NEDD8-activating enzyme E1 regulatory subunit (ula-1), Caenorhabditis elegans

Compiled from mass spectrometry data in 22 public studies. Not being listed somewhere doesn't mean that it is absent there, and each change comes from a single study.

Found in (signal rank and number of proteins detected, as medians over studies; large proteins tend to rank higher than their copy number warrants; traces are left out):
young adult; rank 1500 of 5200 (2 studies, 1300 to 1700)
embryo; rank 1000 of 1900 (1 study)
whole animal; rank 1900 of 5000 (3 studies, 1300 to 2300)
larva; rank 1600 of 3300 (1 study)
dauer larva; rank 1700 of 3100 (1 study)
L4 larva; rank 2400 of 6000 (1 study)
whole body; rank 2400 of 5100 (7 studies, 660 to 3900)
whole organism; rank 2200 of 4100 (6 studies, 1300 to 2600)

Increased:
day 6 vs day 0, wild type, in insoluble protein aggregates from Caenorhabditis elegans: 1.6× (n=3)
added Sip1 vs no added chaperone, in insoluble fraction of lysate from non-synchronized hsp-17 deletion Caenorhabditis elegans heated at 37 °C: 2.2× (n=4)

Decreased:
added Hsp16.2 vs no added chaperone, in insoluble fraction of lysate from non-synchronized hsp-17 deletion Caenorhabditis elegans heated at 37 °C: 3× (n=4)

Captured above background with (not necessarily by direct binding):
Hsp16.2 pull-down vs pre-immune serum control, at 20 °C, in antiserum co-immunoprecipitations from lysate of mixed-stage Caenorhabditis elegans worms: 2.9× (n=3)
Sip1 pull-down vs pre-immune serum control, at 37 °C, in antiserum co-immunoprecipitations from lysate of mixed-stage Caenorhabditis elegans worms: 2.7× (n=3)
Hsp16.2 pull-down vs pre-immune serum control, at 37 °C, in antiserum co-immunoprecipitations from lysate of mixed-stage Caenorhabditis elegans worms: 3.3× (n=3)